**Homo sapiens UBIAD1 (UbiA prenyltransferase domain-containing protein 1)**

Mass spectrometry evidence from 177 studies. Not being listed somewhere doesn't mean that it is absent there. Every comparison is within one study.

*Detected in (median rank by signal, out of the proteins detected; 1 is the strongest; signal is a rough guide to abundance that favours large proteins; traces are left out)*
* OECM-1 cells  no. 2400 of 6700 (1 study)
* BLM cells  no. 2700 of 7700 (1 study)
* T cells  no. 2300 of 5400 (1 study)
* melanoma  no. 2900 of 7400 (2 studies, 1500 to 4200)
* HEK293 Flp-In cells  no. 3100 of 8400 (1 study)
* blastocyst  no. 2600 of 5800 (1 study)
* fibroblasts  no. 3000 of 7600 (1 study)
* HUVEC-CS cells  no. 2700 of 5900 (1 study)
* bone marrow plasma cells  no. 2600 of 4900 (2 studies, 1900 to 3200)
* HCT-15 cells  no. 2700 of 5400 (1 study)
* LPS141 cells  no. 3400 of 8200 (1 study)
* SK-MEL-147 cells  no. 3300 of 8000 (1 study)
* SK-MEL-2 cells  no. 3400 of 8000 (1 study)
* CD4+ CAR-T cells  no. 2700 of 5100 (1 study)
* HepG2 cells  no. 3400 of 7700 (13 studies, middle half 3100 to 3900)
* NCI-H292 cells  no. 3000 of 6000 (1 study)
* Flp-In 293 cells  no. 3400 of 7700 (1 study)
* CD4+ T cells  no. 3400 of 7700 (2 studies, 1900 to 5000)
* BT-20 cells  no. 2500 of 4000 (1 study)
* T-REx-293 cells  no. 3800 of 8900 (1 study)
* 1321N1 cells  no. 4200 of 11000 (1 study)
* SK-MEL-28 cells  no. 3400 of 7000 (2 studies, 2100 to 4700)
* A375 cells  no. 3700 of 8000 (3 studies, 2500 to 5600)
* U2OS cells  no. 3900 of 8800 (2 studies, 2700 to 5100)
* MDA-MB-231 cells  no. 3600 of 7500 (6 studies, 2600 to 5800)
* Ishikawa cells  no. 3500 of 6800 (1 study)
* CD8+ CAR-T cells  no. 3400 of 6400 (1 study)
* HT-1080 cells  no. 3900 of 8500 (2 studies, 3900 to 4000)
* MIA PaCa-2 cells  no. 3500 of 6500 (4 studies, 2000 to 4200)
* NCI-H2030 cells  no. 3900 of 7900 (1 study)
* A549 cells  no. 4000 of 8100 (5 studies, 1800 to 6200)
* K029A cells  no. 3500 of 6300 (1 study)
* colorectal tumor  no. 4400 of 10000 (1 study)
* SW480 cells  no. 4000 of 7900 (1 study)
* induced pluripotent stem cells  no. 4000 of 7900 (4 studies, 3400 to 5200)
* MCF10A cells  no. 3800 of 7200 (5 studies, 3000 to 6000)
* HCT116 cells  no. 4000 of 7400 (9 studies, middle half 3900 to 5200)
* HAP1 cells  no. 4000 of 7600 (5 studies, 3800 to 4500)
* MM.1S cells  no. 3900 of 7000 (3 studies, 3500 to 5300)
* A549 cells (Homo sapiens with Influenza A virus)  no. 4400 of 8800 (2 studies, 3300 to 5500)
* Jurkat cells  no. 4300 of 8300 (2 studies, 3800 to 4700)
* SH-SY5Y cells  no. 4400 of 8400 (3 studies, 3700 to 4700)
* LNCaP cells  no. 4300 of 7700 (2 studies, 3800 to 4800)
* lymphoma cell lines  no. 4600 of 9100 (1 study)
* AML cells  no. 4000 of 6600 (1 study)
* PC-3 cells  no. 4300 of 7500 (3 studies, 4200 to 4800)
* LM2 cells  no. 4200 of 7400 (1 study)
* MelJuSo cells  no. 4000 of 6700 (1 study)
* cultured cancer cells  no. 4500 of 8300 (1 study)
* KYSE-270 cells  no. 4500 of 8300 (1 study)
* NCI-H1975 cells  no. 4400 of 7900 (1 study)
* DLD-1 cells  no. 4700 of 8900 (3 studies, 3900 to 5700)
* AC16 cells  no. 4000 of 6500 (2 studies, 3600 to 4500)
* SW620 cells  no. 4500 of 7900 (1 study)
* SK-BR-3 cells  no. 3800 of 5600 (1 study)
* HPAC cells  no. 4000 of 6100 (1 study)
* H441 cells  no. 4500 of 7600 (3 studies, 2100 to 5500)
* HEK293T cells  no. 4100 of 6400 (9 studies, middle half 2900 to 4400)
* MEG-01 cells  no. 4400 of 7400 (1 study)
* PSN1 cells  no. 4900 of 8900 (1 study)
* HEK293 cells  no. 4500 of 7400 (10 studies, middle half 3800 to 4800)
* aortic endothelial cells  no. 4800 of 8600 (1 study)
* K562 cells  no. 4400 of 7100 (5 studies, 2900 to 4600)
* PANC-1 cells  no. 4700 of 7800 (3 studies, 1800 to 4700)
* LP-1 cells  no. 4800 of 8100 (1 study)
* SU.86.86 cells  no. 4700 of 7900 (1 study)
* OPM-2 cells  no. 4800 of 8100 (1 study)
* 22Rv1 cells  no. 4200 of 6300 (2 studies, 4100 to 4400)
* A431 cells  no. 4800 of 8000 (2 studies, 4600 to 5000)
* induced neurons  no. 4700 of 7600 (1 study)
* RKO cells  no. 4600 of 7400 (1 study)
* leukemic stem/progenitor cells  no. 4800 of 7800 (1 study)
* Ramos cells  no. 4400 of 6600 (1 study)
* brain endothelial cells  no. 5000 of 8500 (1 study)
* HT-29 cells  no. 5300 of 9400 (2 studies, 3900 to 6700)
* transplanted colon organoids  no. 4500 of 6700 (1 study)
* liver endothelial cells  no. 5000 of 8400 (1 study)
* kidney endothelial cells  no. 5100 of 8500 (1 study)
* Huh7 cells  no. 5200 of 9000 (4 studies, 2400 to 7100)
* U-87 MG cells  no. 4900 of 7900 (2 studies, 4800 to 5100)
* colon organoids  no. 4800 of 7500 (1 study)
* blood outgrowth endothelial cells  no. 5100 of 8300 (1 study)
* lentoid bodies  no. 5200 of 8700 (1 study)
* U937 cells  no. 4800 of 7300 (1 study)
* endothelial colony forming cells  no. 5100 of 8300 (1 study)
* colon goblet cells  no. 4700 of 6800 (1 study)
* embryonic stem cells  no. 4800 of 7200 (1 study)
* iPSC-derived cardiomyocytes  no. 6000 of 11000 (1 study)
* MCF7 cells  no. 5000 of 7600 (2 studies, 4600 to 5400)
* THP-1 cells  no. 4900 of 7100 (1 study)
* THP-1 macrophages (Homo sapiens with Vaccinia virus)  no. 5000 of 7200 (1 study)
* mobilized peripheral blood CD34+ cells  no. 5400 of 8300 (1 study)
* cholangiocytes  no. 5200 of 7500 (1 study)
* gastric cancer cell lines  no. 5200 of 7500 (1 study)
* lung endothelial cells  no. 5600 of 8500 (1 study)
* HUVEC  no. 5600 of 8500 (3 studies, 4400 to 5700)
* HaCaT cells  no. 5700 of 9000 (2 studies, 5400 to 6100)
* cardiac endothelial cells  no. 5600 of 8400 (1 study)
* TT cells  no. 5500 of 8100 (1 study)
* LS180 cells  no. 6400 of 11000 (1 study)
* trophectoderm-like cells  no. 5800 of 8600 (1 study)

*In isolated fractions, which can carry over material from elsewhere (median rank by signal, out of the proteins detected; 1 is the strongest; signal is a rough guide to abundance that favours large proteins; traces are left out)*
* HEK293T cells, extracellular vesicles  no. 500 of 2500 (1 study)
* ARPE-19 cells, early endosomes  no. 620 of 2600 (1 study)
* MDA-MB-231 cells, membranes  no. 910 of 4300 (1 study)
* HEK293T cells, REEP5-positive ER membrane vesicles  no. 1000 of 3700 (1 study)
* RPMI 8226 cells, cell surface  no. 1000 of 3400 (1 study)
* SK-N-AS cells, plasma membrane  no. 1300 of 4400 (1 study)
* HEK293 cells, mitochondria  no. 1800 of 7000 (2 studies, 1700 to 1900)

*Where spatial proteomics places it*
* golgi apparatus  Flp-In 293 cells, HEK293 cells
* Golgi apparatus, including endosome and lysosome  HCC827 cells, MCF7 cells, NCI-H322 cells, U251 cells

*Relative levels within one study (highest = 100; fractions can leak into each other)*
* HuH-1 cells 100, SNU-387 cells 93, PLC/PRF/5 cells 88, HepG2 cells 76, down to HLF cells 49
* BLM cells 100, SK-MEL-147 cells 70, LPS141 cells 70, SK-MEL-2 cells 69, down to K562 cells 29
* PH5CH-LTm cells 100, PH5CM-LTb1 cells 95, HuH-1 cells 86, SNU-387 cells 79, down to HLF cells 42
* MOLM-16 cells 100, K562 cells 59, NOMO-1 cells 35
* fractions of HEK293T cells: REEP5-positive ER membrane vesicles 100, microsomes 26, whole 9
* fractions of HEK293T cells: SEC61b-positive ER membrane vesicles 100, microsomes 58, whole 34

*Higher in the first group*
* human A673 Ewing sarcoma cells; 3D culture vs 2D adherent culture, control shGFP cells: 1.3× (n=3)
* cultured human cells; covalent PIN1 inhibitor CL41 vs DMSO: 1.5× (n=2)
* cultured human cells; covalent PIN1 inhibitor CL71 vs DMSO: 1.5× (n=2)
* cultured human cells (FamC set); Torin plus ATR inhibitor vs Torin alone: 1.4× (n=4)
* mitoplasts from human HEK293 cells; ATPAF1, ATPAF2 and FMC1 triple knockout vs wild type: 1.6× (n=2)
* human induced pluripotent stem cells 201B7 vs human dermal fibroblasts HDF1388 in culture; iPSC 201B7 vs parental dermal fibroblasts: 1.8× (n=3)
* human Ff-I01 iPSCs differentiated into hepatocyte-like cells in 2D culture; day 7 of differentiation vs day 0 iPSCs: 1.7× (n=3)
* human Ff-I01 iPSCs differentiated into hepatocyte-like cells in 2D culture; day 9 of differentiation vs day 0 iPSCs: 1.5× (n=3)
* human Ff-I01 iPSCs differentiated into hepatocyte-like cells in 2D culture; day 11 of differentiation vs day 0 iPSCs: 2.2× (n=3)
* human Ff-I01 iPSCs differentiated into hepatocyte-like cells in 2D culture; day 13 of differentiation vs day 0 iPSCs: 3.8× (n=3); this study has 2 more such comparisons
* lysosomes isolated by Lyso-IP from human K562 CRISPRi cells (total lysosomal extract); ATP6V1E1 knockdown vs non-targeting control: 2.3× (n=3)
* membrane proteins from human lung adenocarcinoma cell lines; CL1-5 cell line vs CL1-0 cell line: 2.2× (n=3)
* human LX2 hepatic stellate cells; A-83-01 vs no inhibitor, both with TGFb: 1.5× (n=3)
* IL-2 expanded human MAIT cells isolated from blood and cultured; stimulation (anti-CD3/CD28, IL-12, IL-18, 18 h) vs IL-2 only: 2× (n=4)
* human MCF7 breast cancer cells; tamoxifen-resistant (TAMR) vs parental, both serum-starved and unstimulated: 1.6× (n=3)
* human pancreatic ductal adenocarcinoma cells; JWJ-01-306 (5 days) vs DMSO: 1.5× (n=3)
* in vitro differentiated human SGBS adipocytes; 10 µM TBBPA vs DMSO (8 days): 1.9× (n=4)
* in vitro differentiated human SGBS adipocytes; 10 µM TBBPS vs DMSO (8 days): 1.6× (n=4)
* in vitro differentiated human SGBS adipocytes; 10 µM TCBPA vs DMSO (8 days): 1.5× (n=4)
* human UM-Chor1 chordoma cells expressing Cas9; TBXT-inhibiting DARPin D4 vs control DARPin E3_5, both with non-targeting sgRNA: 1.8× (n=3)
* human UM-Chor1 chordoma cells expressing Cas9; TBXT-inhibiting DARPin D4 vs control DARPin E3_5, both with IGFBP3 knockout: 1.6× (n=3)

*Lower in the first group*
* migrasomes purified from human 786-O renal carcinoma cells; ITM2B knockdown vs control: 2.2× (n=3)
* human cerebral organoids derived from stem cells; day 43 vs day 0 of differentiation: 1.7× (n=4)
* human cerebral organoids derived from stem cells; day 70 vs day 0 of differentiation: 2× (n=4)
* human cerebral organoids derived from stem cells; day 120 vs day 0 of differentiation: 2.2× (n=4)
* cultured human cells (FamC set); Torin vs DMSO: 1.5× (n=4)
* human HT-1080 fibrosarcoma cells; miR-940 overexpression vs control pre-miR transfection: quantified only in control miR (n=4)
* human iPSC-derived cells carrying doxycycline-inducible NGN2, cultured feeder-free; day 7 of neuronal induction vs undifferentiated iPSCs: 2× (n=3)
* human iPSC-derived cells carrying doxycycline-inducible NGN2, cultured feeder-free; day 14 of neuronal induction vs undifferentiated iPSCs: 2.2× (n=3)
* human KM-12 colorectal cancer cells; 100 nM CG-428 (2 h) vs DMSO: 1.6× (n=3)
* human LM3 hepatocellular carcinoma cells; MALAT1 knockdown vs negative control: quantified only in control (n=3)
* human MDA-MB-231 breast cancer cells; palbociclib (7 days) vs DMSO, in serum-containing medium: 1.7× (n=2)
* human MDA-MB-231 breast cancer cells; palbociclib (7 days) vs DMSO, serum-free medium for the last 24 h: 1.3× (n=3)
* human PaTu-8902 pancreatic cancer cells; 5 uM brequinar (7 days) vs DMSO: 1.4× (n=3)
* human SW620 colorectal adenocarcinoma cells vs human SW480 colorectal adenocarcinoma cells; SW620 vs SW480 cells: 1.3× (n=3)
* human U251 glioblastoma cells under continuous temozolomide treatment; temozolomide for 6 days vs untreated: 1.5× (n=5)

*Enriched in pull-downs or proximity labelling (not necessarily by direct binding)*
* anti-FLAG pull-downs from human CHLA-266 atypical teratoid rhabdoid tumor cells; 3xFLAG-AMBRA1 pull-down vs 3xFLAG alone, both with pevonedistat: 2× (n=5)
* streptavidin pull-downs of mitochondrial fractions from human cultured cells expressing TurboID (BF) fusions; NDUFA9 pull-down vs mitochondrial-targeted control, empty vector, DMSO: 2.2× (n=3)
* anti-FLAG pull-downs from human HaCaT keratinocytes expressing FLAG-tagged dengue virus envelope protein; wild-type envelope pull-down vs control pull-down: quantified only in HaCaT WT E (n=3)
* anti-FLAG pull-downs from human HaCaT keratinocytes expressing FLAG-tagged dengue virus envelope protein; E273T envelope pull-down vs control pull-down: quantified only in HaCaT E273T (n=3)
* BirA*-FLAG bait BioID streptavidin pull-downs from human Flp-In T-REx 293 cells; Kir2.1 Δ314-315 mutant BioID vs transmembrane control BioID: 3× (n=3)
* anti-FLAG pull-downs from human Flp-In T-REx HEK293 cells inducibly expressing V5-FLAG-tagged GCase or empty vector; E326K GCase pull-down vs empty vector control: 11× (n=2)
* Strep-Tactin pull-downs from human HEK293 Jump-In cells expressing Strep-HA tagged bait; SLC6A8 wild-type pull-down vs GFP alone: quantified only in SLC6A8 WT (n=2)
* StcE E447D mucin pull-downs from human OVCAR-3 ovarian cancer cell lysate vs human OVCAR-3 ovarian cancer cell lysate; StcE E447D pull-down vs unenriched lysate: 13× (n=3)
* anti-HA pull-downs from human SH-SY5Y cells stably expressing HA-FLAG-tagged proteins; HA-FLAG-CCNF pull-down vs HA-FLAG-TBC1D7 pull-down: quantified only in CCNF bait (n=3)
* BioID proximity-labelled proteins from human T-REx HEK293 cells; NS4A BioID vs negative control: 6.6× (n=4)
* BioID proximity-labelled proteins from human T-REx HEK293 cells; NS4B BioID vs negative control: 5.6× (n=4)

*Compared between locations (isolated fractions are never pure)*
* Homo sapiens CD4+ T cells; membrane/organelle fraction vs cytosol, resting cells: 3.5× higher (n=3)
* Homo sapiens; HCT116 vs HCT15 cells, both with BSA vehicle: 1.8× lower (n=6)
* human HEK293T cells expressing cleavable epitope-tagged REEP5; microsomes vs cell lysate: 2.5× higher (n=3)
* human HEK293T cells expressing cleavable epitope-tagged SEC61b; microsomes vs cell lysate: 1.6× higher (n=3)